Title: Proteins in mouse bronchoalveolar lavage fluid supernatant from control and house dust mite-challenged lungs

Bronchoalveolar lavage washes the airways and alveoli with saline, and the cell-free supernatant holds secreted airway proteins together with plasma proteins that leak across the lung barrier. The mice were either controls or had been repeatedly exposed to house dust mite allergen, a standard model of allergic asthma driven by type 2 (Th2) inflammation. This list pools both groups.

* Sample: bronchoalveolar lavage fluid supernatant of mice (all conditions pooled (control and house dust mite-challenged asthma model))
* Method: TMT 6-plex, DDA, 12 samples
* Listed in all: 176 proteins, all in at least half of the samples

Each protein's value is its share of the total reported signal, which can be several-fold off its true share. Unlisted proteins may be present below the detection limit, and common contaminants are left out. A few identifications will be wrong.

rank,gene_name,protein,amount (ppm),seen_in
1,Alb,Albumin,830000,12/12
2,Tf,Serotransferrin,71000,12/12
3,Chil3,Chitinase-like protein 3,15000,12/12
4,Clca1,Calcium-activated chloride channel regulator 1,8300,12/12
5,C3,Complement C3,6200,12/12
6,Hpx,Hemopexin,6100,12/12
7,Sftpd,Pulmonary surfactant-associated protein D,4800,12/12
8,Ces1c,Carboxylesterase 1C,4500,12/12
9,Scgb1a1,Uteroglobin,4100,12/12
10,Ahsg,Alpha-2-HS-glycoprotein,4000,12/12
11,Gsn,Gelsolin,3300,12/12
12,Serpina3k,Serine protease inhibitor A3K,3200,12/12
13,Actb/Acta1/Actc1/…,"Actin, cytoplasmic 1",3100,12/12
14,Ttr,Transthyretin,2900,12/12
15,Serpina1a/Serpina1c,Alpha-1-antitrypsin 1-1,2400,12/12
16,Gc,Vitamin D-binding protein,1900,12/12
17,Cp,Ceruloplasmin,1800,12/12
18,Kng1,Kininogen-1,1700,12/12
19,C5,Complement C5,1600,12/12
20,Plg,Plasminogen,1500,12/12
21,Fn1,Fibronectin,1400,12/12
22,Serpina1b/Serpina1d/Serpina1e,Alpha-1-antitrypsin 1-2,1300,12/12
23,Retnla,Resistin-like alpha,1000,12/12
24,Igkc,Immunoglobulin kappa constant,1000,12/12
25,Chia,Acidic mammalian chitinase,1000,12/12
26,Hp,Haptoglobin,970,12/12
27,Inhca,Inhibitor of carbonic anhydrase,850,12/12
28,Aldh1a1,Aldehyde dehydrogenase 1A1,780,12/12
29,Sftpa1,Pulmonary surfactant-associated protein A,780,12/12
30,Hba,Hemoglobin subunit alpha,750,12/12
31,Chi3l1,Chitinase-3-like protein 1,640,12/12
32,Lyz1,Lysozyme C-1,550,12/12
33,Serpinc1,Antithrombin-III,490,12/12
34,Prdx6,Peroxiredoxin-6,470,12/12
35,Ighm,Immunoglobulin heavy constant mu,470,12/12
36,Ltf,Lactotransferrin,430,12/12
37,Hbb-b2,Hemoglobin subunit beta-2,380,12/12
38,Gstm1,Glutathione S-transferase Mu 1,370,12/12
39,Selenbp1/Selenbp2,Methanethiol oxidase,340,12/12
40,Afm,Afamin,330,12/12
41,Cbr2,Carbonyl reductase [NADPH] 2,320,12/12
42,Anxa5,Annexin A5,310,12/12
43,Sec14l3,SEC14-like 3 (S. cerevisiae),260,12/12
44,P01878,Ig alpha chain C region,260,12/12
45,Cfb,Complement factor B,250,12/12
46,Orm1,Alpha-1-acid glycoprotein 1,240,12/12
47,F2,Prothrombin,220,12/12
48,Hbb-b1,Hemoglobin subunit beta-1,220,12/12
49,Prdx1,Peroxiredoxin-1,210,12/12
50,Ighv1-31,Ig heavy chain V region AC38 205.12,210,12/12
51,Msn,Moesin,190,12/12
52,Hrg,Histidine-rich glycoprotein,190,12/12
53,Fcgbp,Mucin-2,190,12/12
54,Chil4,Chitinase-like protein 4,180,12/12
55,Ighv1-62-2,Ig heavy chain V region VH558 A1/A4,170,12/12
56,S100a6,Protein S100-A6,160,12/12
57,Sftpb,Pulmonary surfactant-associated protein B,150,12/12
58,Apoa4,Apolipoprotein A-IV,150,12/12
59,Serpina6,Corticosteroid-binding globulin,150,12/12
60,Spp1,Osteopontin,150,12/12
61,Itln1b,Intelectin-1b,150,12/12
62,Ighg1,"Ig gamma-1 chain C region, membrane-bound form",140,12/12
63,Pigr,Polymeric immunoglobulin receptor,130,12/12
64,Gpx3,Glutathione peroxidase 3,130,12/12
65,Gsta4,Glutathione S-transferase A4,130,12/12
66,Cxcl15,C-X-C motif chemokine 15,130,12/12
67,Ighg3,Ig gamma-3 chain C region,120,12/12
68,Cfd,Complement factor D,120,12/12
69,Lcp1,Plastin-2,110,12/12
70,Gsto1,Glutathione S-transferase omega-1,100,12/12
71,Qsox1,Sulfhydryl oxidase 1,96,12/12
72,Inmt,Indolethylamine N-methyltransferase,95,12/12
73,Apoh,Beta-2-glycoprotein 1,94,12/12
74,Cfi,Complement factor I,91,12/12
75,Igkv6-17,Immunoglobulin kappa chain variable 6-17,86,12/12
76,Calm3/Calm2/Calm1,Calmodulin-3,73,12/12
77,Serpinf2,Alpha-2-antiplasmin,73,12/12
78,Serpina3n/Serpina3g,Serine protease inhibitor A3N,69,12/12
79,Ldha,L-lactate dehydrogenase A chain,68,12/12
80,Apoa1,Apolipoprotein A-I,65,12/12
81,S100a11,Protein S100-A11,62,12/12
82,Tkt,Transketolase,57,12/12
83,Lrg1,Leucine-rich HEV glycoprotein,55,12/12
84,Ighg2b,Immunoglobulin heavy constant gamma 2B,54,12/12
85,Hspa8/Hspa2,Heat shock cognate 71 kDa protein,52,12/12
86,C6,Complement component C6,50,12/12
87,Azgp1,Zinc-alpha-2-glycoprotein,47,12/12
88,Tubb4b/Tubb2b/Tubb2a/…,Tubulin beta-4B chain,47,12/12
89,Fetub,Fetuin-B,46,12/12
90,Apcs,Serum amyloid P-component,43,12/12
91,Igkv1-117,Ig kappa chain V-II region 26-10,36,12/12
92,Gpi,Glucose-6-phosphate isomerase,33,12/12
93,Clu,Clusterin,33,12/12
94,Eno1,Alpha-enolase,29,12/12
95,Tagln2,Transgelin-2,27,12/12
96,Sod3,Extracellular superoxide dismutase [Cu-Zn],26,6/12
97,Ighg2a/Ighg,Immunoglobulin heavy constant gamma 2A,26,6/12
98,Ighv14-3,Immunoglobulin heavy variable V14-3,25,12/12
99,Park7,Parkinson disease protein 7 homolog,24,12/12
100,Ywhaz,14-3-3 protein zeta/delta,24,12/12
101,Aldoa,Fructose-bisphosphate aldolase A,22,12/12
102,Jup,Junction plakoglobin,21,10/12
103,Apoe,Apolipoprotein E,21,12/12
104,Pkm,Pyruvate kinase PKM,21,12/12
105,Hist2h2aa1/H2aj/H2ac20/…,Histone H2A type 2-A,21,12/12
106,Serpind1,Heparin cofactor 2,20,12/12
107,Serping1,Plasma protease C1 inhibitor,19,12/12
108,Mug1,Murinoglobulin-1,19,12/12
109,Ces1b,Carboxylic ester hydrolase,18,12/12
110,Tuba1b/Tuba1a/Tuba1c/…,Tubulin alpha-1B chain,17,12/12
111,Mdh1,"Malate dehydrogenase, cytoplasmic",16,12/12
112,Klkb1,Plasma kallikrein,16,12/12
113,Cfp,Properdin,15,12/12
114,Selenop,Selenoprotein P,15,12/12
115,Ftl1,Ferritin light chain 1,14,6/12
116,Gsr,"Glutathione reductase, mitochondrial",13,12/12
117,Pnp,Purine nucleoside phosphorylase,13,12/12
118,Tpm1/Tpm2/Tpm3/…,Tropomyosin alpha-1 chain,13,6/12
119,Lgals3,Galectin-3,12,12/12
120,Cfh,Complement factor H,12,6/12
121,Rbp4,Retinol-binding protein 4,12,6/12
122,Anxa2,Annexin A2,12,12/12
123,Plxdc2,Plexin domain-containing protein 2,11,12/12
124,Scgb3a1,Secretoglobin family 3A member 1,11,12/12
125,Icam1,Intercellular adhesion molecule 1,11,6/12
126,Gstm2/Gstm7/Gstm3/…,Glutathione S-transferase Mu 2,11,11/12
127,Dsp,Desmoplakin,11,9/12
128,Ezr,Ezrin,11,6/12
129,Psma6,Proteasome subunit alpha type-6,9.7,12/12
130,Fgg,Fibrinogen gamma chain,9.5,12/12
131,Atp1a1,Sodium/potassium-transporting ATPase subunit alpha-1,9,12/12
132,Gsta3/Gsta1,Glutathione S-transferase A3,9,6/12
133,Prdx5,"Peroxiredoxin-5, mitochondrial",8.7,11/12
134,Fth1,Ferritin heavy chain,8.6,11/12
135,Atp6v1a,V-type proton ATPase catalytic subunit A,8.5,12/12
136,Anxa1,Annexin A1,7.4,11/12
137,Enpep,Glutamyl aminopeptidase,7.1,12/12
138,Itih2,Inter-alpha-trypsin inhibitor heavy chain H2,6.6,11/12
139,Efemp1,EGF-containing fibulin-like extracellular matrix protein 1,6.4,12/12
140,Ahnak,AHNAK nucleoprotein,6.4,11/12
141,Arg1,Arginase-1,6.2,12/12
142,H4c1,Histone H4,6.1,6/12
143,Ces1d,Carboxylesterase 1D,5.7,12/12
144,H2bc7/H2bc3/Hist1h2bp/…,Histone H2B type 1-F/J/L,5.1,6/12
145,Mmp12,Macrophage metalloelastase,4.3,9/12
146,Anxa3,Annexin A3,4.2,12/12
147,Jchain,Immunoglobulin J chain,3.9,12/12
148,Cdh1,Cadherin-1,3.8,12/12
149,Txn,Thioredoxin,3.7,12/12
150,P01728,Immunoglobulin lambda variable 2,3.6,6/12
151,Pla2g7,Platelet-activating factor acetylhydrolase,3.5,6/12
152,Tppp3,Tubulin polymerization-promoting protein family member 3,3.3,6/12
153,Gstp1/Gstp2,Glutathione S-transferase P 1,3.1,6/12
154,Hspa5,Endoplasmic reticulum chaperone BiP,2.8,8/12
155,Lgals3bp,Galectin-3-binding protein,2.8,6/12
156,Psma1,Proteasome subunit alpha type-1,2.7,11/12
157,Capg,Macrophage-capping protein,2.7,6/12
158,Coro1a,Coronin-1A,2.7,11/12
159,Clic1,Chloride intracellular channel protein 1,2.4,10/12
160,Cbr1/Cbr3,Carbonyl reductase [NADPH] 1,2.4,6/12
161,Itih3,Inter-alpha-trypsin inhibitor heavy chain H3,2.3,11/12
162,F12,Coagulation factor XII,2,10/12
163,Flii,Protein flightless-1 homolog,1.8,6/12
164,Cndp2,Cytosolic non-specific dipeptidase,1.7,9/12
165,Esd,S-formylglutathione hydrolase,1.5,6/12
166,Ccl6,C-C motif chemokine 6,1.4,11/12
167,Eml2,Echinoderm microtubule-associated protein-like 2,1.3,6/12
168,Trpv3,Transient receptor potential cation channel subfamily V member 3,1.3,11/12
169,Ppic,Peptidyl-prolyl cis-trans isomerase C,0.97,6/12
170,Anxa6,Annexin A6,0.89,8/12
171,Acly,ATP-citrate synthase,0.83,7/12
172,Ctsc,Dipeptidyl peptidase 1,0.66,7/12
173,Tln1,Talin-1,0.64,7/12
174,Serpinb1a/Serpinb1c/Serpinb1b,Leukocyte elastase inhibitor A,0.6,9/12
175,Sdcbp,Syntenin-1,0.52,6/12
176,Serpinb9,Leukocyte elastase inhibitor,0.43,6/12

Plasma proteins lead the list, with albumin, serotransferrin, complement C3 and hemopexin near the top, which is typical of lavage fluid. Airway-specific products such as surfactant protein D, uteroglobin and surfactant protein A also appear, as do the type 2 inflammation markers chitinase-like protein 3, CLCA1 and resistin-like alpha. These markers are strongly induced by allergen, so their rank partly reflects the challenged mice. Hemoglobin chains indicate a small amount of blood in the lavage.